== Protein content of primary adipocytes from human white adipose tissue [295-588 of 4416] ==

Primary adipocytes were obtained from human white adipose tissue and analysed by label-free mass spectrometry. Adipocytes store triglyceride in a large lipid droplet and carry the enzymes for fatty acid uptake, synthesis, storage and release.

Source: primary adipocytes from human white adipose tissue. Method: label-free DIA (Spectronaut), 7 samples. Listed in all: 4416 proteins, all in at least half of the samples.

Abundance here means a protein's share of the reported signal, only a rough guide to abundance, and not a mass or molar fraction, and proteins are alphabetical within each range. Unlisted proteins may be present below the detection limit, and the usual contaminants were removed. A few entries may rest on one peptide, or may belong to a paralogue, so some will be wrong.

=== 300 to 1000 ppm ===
- ACADM Medium-chain specific acyl-CoA dehydrogenase, mitochondrial
- ACADS Short-chain specific acyl-CoA dehydrogenase, mitochondrial
- ACTN4 Alpha-actinin-4
- ACTR3 Actin-related protein 3
- ADAM7 Disintegrin and metalloproteinase domain-containing protein 7
- ADHFE1 Hydroxyacid-oxoacid transhydrogenase, mitochondrial
- AIFM2 Ferroptosis suppressor protein 1
- AK3 GTP:AMP phosphotransferase AK3, mitochondrial
- AK4 Adenylate kinase 4, mitochondrial
- AK5 Adenylate kinase isoenzyme 5
- AKAP12 A-kinase anchor protein 12
- AKR1C3 Aldo-keto reductase family 1 member C3
- ALAD Delta-aminolevulinic acid dehydratase
- ALDH4A1 Delta-1-pyrroline-5-carboxylate dehydrogenase, mitochondrial
- ALDOC Fructose-bisphosphate aldolase C
- ANXA13 Annexin A13
- ARL6IP1 ADP-ribosylation factor-like protein 6-interacting protein 1
- ARPC3 Actin-related protein 2/3 complex subunit 3
- ASS1 Argininosuccinate synthase
- ATF5 Isoform of Q9Y2D1, Cyclic AMP-dependent transcription factor ATF-5
- ATIC Bifunctional purine biosynthesis protein ATIC
- ATP2B1 Plasma membrane calcium-transporting ATPase 1
- ATP5MG ATP synthase F(0) complex subunit g, mitochondrial
- ATP5MJ ATP synthase F(0) complex subunit j, mitochondrial
- ATP5MK ATP synthase F(0) complex subunit k, mitochondrial
- BIN1 Myc box-dependent-interacting protein 1
- BLTP3B Bridge-like lipid transfer protein family member 3B
- BLVRA Biliverdin reductase A
- BSG Basigin
- CAPN1 Calpain-1 catalytic subunit
- CAPNS1 Calpain small subunit 1
- CCT6A T-complex protein 1 subunit zeta
- CD63 CD63 antigen
- CFL2 Cofilin-2
- CMPK1 UMP-CMP kinase
- CNIH4 Protein cornichon homolog 4
- COL1A1 Collagen alpha-1(I) chain
- COPA Coatomer subunit alpha
- COTL1 Coactosin-like protein
- COX6B1 Cytochrome c oxidase subunit 6B1
- COX6C Cytochrome c oxidase subunit 6C
- CPA3 Mast cell carboxypeptidase A
- CPM Carboxypeptidase M
- DCXR L-xylulose reductase
- DDAH2 Putative hydrolase DDAH2
- DPT Dermatopontin
- ECH1 Delta(3,5)-Delta(2,4)-dienoyl-CoA isomerase, mitochondrial
- ECHDC1 Ethylmalonyl-CoA decarboxylase
- ECHDC3 Enoyl-CoA hydratase domain-containing protein 3, mitochondrial
- EEF1A2 Elongation factor 1-alpha 2
- EEF1D Elongation factor 1-delta
- EEF1G Elongation factor 1-gamma
- EIF4A1 Eukaryotic initiation factor 4A-I
- ENPEP Glutamyl aminopeptidase
- ENTPD8 Ectonucleoside triphosphate diphosphohydrolase 8
- ERLIN2 Erlin-2
- ESRRB Steroid hormone receptor ERR2
- F11R Junctional adhesion molecule A
- FH Fumarate hydratase, mitochondrial
- FTL Ferritin light chain
- FUNDC2 FUN14 domain-containing protein 2
- GLUL Glutamine synthetase
- GNA11 Guanine nucleotide-binding protein subunit alpha-11
- GNAI2 Guanine nucleotide-binding protein G(i) subunit alpha-2
- GNB1 Guanine nucleotide-binding protein G(I)/G(S)/G(T) subunit beta-1
- GPAM Glycerol-3-phosphate acyltransferase 1, mitochondrial
- GRHPR Glyoxylate reductase/hydroxypyruvate reductase
- GSTK1 Glutathione S-transferase kappa 1
- GSTM3 Glutathione S-transferase Mu 3
- GSTP1 Glutathione S-transferase P
- HADHB Trifunctional enzyme subunit beta, mitochondrial
- HBD Hemoglobin subunit delta
- HEBP2 Heme-binding protein 2
- HIBADH 3-hydroxyisobutyrate dehydrogenase, mitochondrial
- HIC2 Hypermethylated in cancer 2 protein
- HNRNPD Heterogeneous nuclear ribonucleoprotein D0
- HSD17B4 Peroxisomal multifunctional enzyme type 2
- HSP90AB1 Heat shock protein HSP 90-beta
- HSPA12A Heat shock 70 kDa protein 12A
- HSPG2 Basement membrane-specific heparan sulfate proteoglycan core protein
- IARS2 Isoleucine--tRNA ligase, mitochondrial
- IMMT Isoform of Q16891, MICOS complex subunit MIC60
- ITGA1 Integrin alpha-1
- KPNB1 Importin subunit beta-1
- KRT8 Keratin, type II cytoskeletal 8
- LAMA4 Laminin subunit alpha-4
- LIMS1 LIM and senescent cell antigen-like-containing domain protein 1
- LNPEP Leucyl-cystinyl aminopeptidase
- LRP1 Prolow-density lipoprotein receptor-related protein 1
- MAP4 Isoform of P27816, Microtubule-associated protein
- MEST Mesoderm-specific transcript homolog protein
- MT-ND1 NADH-ubiquinone oxidoreductase chain 1
- MTCH2 Mitochondrial carrier homolog 2
- MYL6 Myosin light polypeptide 6
- NDUFB4 NADH dehydrogenase [ubiquinone] 1 beta subcomplex subunit 4
- NDUFB5 NADH dehydrogenase [ubiquinone] 1 beta subcomplex subunit 5, mitochondrial
- NDUFV1 NADH dehydrogenase [ubiquinone] flavoprotein 1, mitochondrial
- NID2 Nidogen-2
- NIT2 Omega-amidase NIT2
- NME1 Nucleoside diphosphate kinase A
- NQO1 NAD(P)H dehydrogenase [quinone] 1
- OGDH 2-oxoglutarate dehydrogenase complex component E1
- PABPC1 Polyadenylate-binding protein 1
- PAFAH1B2 Platelet-activating factor acetylhydrolase IB subunit alpha2
- PALM Paralemmin-1
- PALM2AKAP2 PALM2-AKAP2 fusion protein
- PDCD6IP Programmed cell death 6-interacting protein
- PDHA1 Pyruvate dehydrogenase E1 component subunit alpha, somatic form, mitochondrial
- PDHB Pyruvate dehydrogenase E1 component subunit beta, mitochondrial
- PDIA6 Protein disulfide-isomerase A6
- PJA2 E3 ubiquitin-protein ligase Praja-2
- PKM Pyruvate kinase PKM
- PLEC Plectin
- PLS3 Plastin-3
- POR NADPH--cytochrome P450 reductase
- POTEJ POTE ankyrin domain family member J
- PPA1 Inorganic pyrophosphatase
- PPARD Peroxisome proliferator-activated receptor delta
- PPP2CB/PPP2CA Serine/threonine-protein phosphatase 2A catalytic subunit beta isoform
- PRDX4 Peroxiredoxin-4
- PRPF38A Pre-mRNA-splicing factor 38A
- PSMA5 Proteasome subunit alpha type-5
- PSMC1 26S proteasome regulatory subunit 4
- PSMD2 26S proteasome non-ATPase regulatory subunit 2
- PSMD3 26S proteasome non-ATPase regulatory subunit 3
- RAB14 Ras-related protein Rab-14
- RAB18 Ras-related protein Rab-18
- RAB2A Ras-related protein Rab-2A
- RAD23A UV excision repair protein RAD23 homolog A
- RALB Ras-related protein Ral-B
- RAN GTP-binding nuclear protein Ran
- RAP1A Ras-related protein Rap-1A
- RPL10A Large ribosomal subunit protein uL1
- RPL12 Large ribosomal subunit protein uL11
- RPL13 Large ribosomal subunit protein eL13
- RPL18 Large ribosomal subunit protein eL18
- RPL22 Large ribosomal subunit protein eL22
- RPL26 Large ribosomal subunit protein uL24
- RPL6 Large ribosomal subunit protein eL6
- RPN1 Dolichyl-diphosphooligosaccharide--protein glycosyltransferase subunit 1
- RPS13 Small ribosomal subunit protein uS15
- RPS16 Small ribosomal subunit protein uS9
- RPS18 Small ribosomal subunit protein uS13
- RPS21 Small ribosomal subunit protein eS21
- RPS3 Small ribosomal subunit protein uS3
- RPSA Small ribosomal subunit protein uS2
- RRAS2 Ras-related protein R-Ras2
- RSU1 Ras suppressor protein 1
- SCP2 Sterol carrier protein 2
- SDHB Succinate dehydrogenase [ubiquinone] iron-sulfur subunit, mitochondrial
- SEC22B Vesicle-trafficking protein SEC22b
- SEPTIN11 Septin-11
- SEPTIN7 Septin-7
- SERPINH1 Serpin H1
- SLC25A11 Mitochondrial 2-oxoglutarate/malate carrier protein
- SLC25A5 ADP/ATP translocase 2
- SNCG Gamma-synuclein
- SND1 Staphylococcal nuclease domain-containing protein 1
- SNTB2 Beta-2-syntrophin
- SORBS1 Sorbin and SH3 domain-containing protein 1
- ST13 Hsc70-interacting protein
- STAT5A Signal transducer and activator of transcription 5A
- STOM Stomatin
- STXBP1 Syntaxin-binding protein 1
- SUCLG1 Succinate--CoA ligase [ADP/GDP-forming] subunit alpha, mitochondrial
- SURF4 Surfeit locus protein 4
- SYPL1 Synaptophysin-like protein 1
- TALDO1 Transaldolase
- TPD52L2 Tumor protein D54
- TUBB3 Tubulin beta-3 chain
- TXNDC5 Thioredoxin domain-containing protein 5
- TYMP Thymidine phosphorylase
- UBA3 NEDD8-activating enzyme E1 catalytic subunit
- UBE2N Ubiquitin-conjugating enzyme E2 N
- UGGT1 UDP-glucose:glycoprotein glucosyltransferase 1
- UGP2 Isoform of Q16851, UTP--glucose-1-phosphate uridylyltransferase
- UQCRC1 Cytochrome b-c1 complex subunit 1, mitochondrial
- UQCRFS1 Cytochrome b-c1 complex subunit Rieske, mitochondrial
- VAPA Vesicle-associated membrane protein-associated protein A
- VDAC2 Non-selective voltage-gated ion channel VDAC2
- VNN1 Pantetheinase
- VPS35 Vacuolar protein sorting-associated protein 35
- WDR1 WD repeat-containing protein 1
- YWHAB 14-3-3 protein beta/alpha

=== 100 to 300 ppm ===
- ALDH1L1 Cytosolic 10-formyltetrahydrofolate dehydrogenase
- ALDH7A1 Alpha-aminoadipic semialdehyde dehydrogenase
- AP2M1 AP-2 complex subunit mu
- APOC1 Apolipoprotein C-I
- ARF3/ARF1 ADP-ribosylation factor 3
- ATG101 Autophagy-related protein 101
- ATL3 Atlastin-3
- ATP2B4 Plasma membrane calcium-transporting ATPase 4
- C1orf21 Uncharacterized protein C1orf21
- CAND1 Cullin-associated NEDD8-dissociated protein 1
- CAPN2 Calpain-2 catalytic subunit
- CAST Calpastatin
- CCT3 T-complex protein 1 subunit gamma
- CCT4 T-complex protein 1 subunit delta
- CCT7 T-complex protein 1 subunit eta
- CD81 CD81 antigen
- CDIPT CDP-diacylglycerol--inositol 3-phosphatidyltransferase
- CHCHD3 MICOS complex subunit MIC19
- COPG1 Coatomer subunit gamma-1
- CYB5R1 NADH-cytochrome b5 reductase 1
- CYBRD1 Plasma membrane ascorbate-dependent reductase CYBRD1
- CYC1 Cytochrome c1, heme protein, mitochondrial
- CYCS Cytochrome c
- CYRIB CYFIP-related Rac1 interactor B
- DDOST Dolichyl-diphosphooligosaccharide--protein glycosyltransferase 48 kDa subunit
- DDX1 ATP-dependent RNA helicase DDX1
- DDX39B Spliceosome RNA helicase DDX39B
- DECR1 2,4-dienoyl-CoA reductase [(3E)-enoyl-CoA-producing], mitochondrial
- DPYD Dihydropyrimidine dehydrogenase [NADP(+)]
- DSTN Destrin
- DYNLRB1 Dynein light chain roadblock-type 1
- ECI1 Enoyl-CoA delta isomerase 1, mitochondrial
- EHD4 EH domain-containing protein 4
- EIF5 Eukaryotic translation initiation factor 5
- FABP5 Fatty acid-binding protein 5
- FLOT1 Flotillin-1
- GLIPR2 Golgi-associated plant pathogenesis-related protein 1
- GLYAT Glycine N-acyltransferase
- GSTM2 Glutathione S-transferase Mu 2
- HACD2 Very-long-chain (3R)-3-hydroxyacyl-CoA dehydratase 2
- HMGB1 High mobility group protein B1
- HNMT Histamine N-methyltransferase
- HNRNPC Isoform of P07910, RRM domain-containing protein
- KIF5B Kinesin-1 heavy chain
- LAMA2 Laminin subunit alpha-2
- LAP3 Cytosol aminopeptidase
- LASP1 LIM and SH3 domain protein 1
- LPP Lipoma-preferred partner
- MCAM Cell surface glycoprotein MUC18
- MPC2 Mitochondrial pyruvate carrier 2
- NAGK N-acetyl-D-glucosamine kinase
- NDUFS3 NADH dehydrogenase [ubiquinone] iron-sulfur protein 3, mitochondrial
- NNT NAD(P) transhydrogenase, mitochondrial
- NPEPPS Puromycin-sensitive aminopeptidase
- NPM1 Nucleophosmin
- OLA1 Obg-like ATPase 1
- OXCT1 Succinyl-CoA:3-ketoacid coenzyme A transferase 1, mitochondrial
- PA2G4 Proliferation-associated protein 2G4
- PARVA Alpha-parvin
- PARVB Beta-parvin
- PECR Peroxisomal trans-2-enoyl-CoA reductase
- PF4 Platelet factor 4
- PLIN3 Perilipin-3
- PPP1R1A Protein phosphatase 1 regulatory subunit 1A
- PPP2R1A Serine/threonine-protein phosphatase 2A 65 kDa regulatory subunit A alpha isoform
- PRKACA cAMP-dependent protein kinase catalytic subunit alpha
- PRKAR2A cAMP-dependent protein kinase type II-alpha regulatory subunit
- PSMA7 Proteasome subunit alpha type-7
- PSMB6 Proteasome subunit beta type-6
- PSMC2 26S proteasome regulatory subunit 7
- PSMC3 26S proteasome regulatory subunit 6A
- PSMD8 26S proteasome non-ATPase regulatory subunit 8
- RAB11FIP1 Rab11 family-interacting protein 1
- RAB17 Ras-related protein Rab-17
- RACK1 Small ribosomal subunit protein RACK1
- RALA Ras-related protein Ral-A
- RPL14 Large ribosomal subunit protein eL14
- RPL35A Large ribosomal subunit protein eL33
- RPL7A Large ribosomal subunit protein eL8
- RPS14 Small ribosomal subunit protein uS11
- RPS27 Small ribosomal subunit protein eS27
- RPS4Y1 Small ribosomal subunit protein eS4, Y isoform 1
- SBDS Ribosome maturation protein SBDS
- SGCG Gamma-sarcoglycan
- SH3GLB1 Endophilin-B1
- SIGLEC1 Sialoadhesin
- SLC25A10 Mitochondrial dicarboxylate carrier
- SLC25A20 Mitochondrial carnitine/acylcarnitine carrier protein
- SLC25A24 Mitochondrial adenyl nucleotide antiporter SLC25A24
- SNX3 Sorting nexin-3
- SPARC SPARC
- SPTBN2 Spectrin beta chain, non-erythrocytic 2
- SSBP1 Single-stranded DNA-binding protein, mitochondrial
- SYNGR2 Synaptogyrin-2
- TM7SF2 Delta(14)-sterol reductase TM7SF2
- TMA7B/TMA7 Translation machinery-associated protein 7B
- TMED9 Transmembrane emp24 domain-containing protein 9
- TPM1 Tropomyosin alpha-1 chain
- TSPO Translocator protein
- TST Thiosulfate sulfurtransferase
- TUBB2A Tubulin beta-2A chain
- TUBB4B Tubulin beta-4B chain
- TUBB6 Tubulin beta-6 chain
- TXN Thioredoxin
- UBA1 Ubiquitin-like modifier-activating enzyme 1
- UCHL1 Ubiquitin carboxyl-terminal hydrolase isozyme L1
- UQCRB Cytochrome b-c1 complex subunit 7
- USP5 Ubiquitin carboxyl-terminal hydrolase 5
- UTRN Utrophin
- VKORC1L1 Isoform of Q8N0U8, Vitamin-K-epoxide reductase (warfarin-sensitive)